**CENPA, Centromere protein A in Sus scrofa**

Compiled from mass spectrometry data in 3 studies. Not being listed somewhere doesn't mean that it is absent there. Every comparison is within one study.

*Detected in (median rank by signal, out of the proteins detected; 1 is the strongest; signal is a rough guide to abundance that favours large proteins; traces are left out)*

  sperm; #1200 of 1800 (1 study)
  pancreas; #4200 of 6900 (1 study)
  lung; #4100 of 6100 (1 study)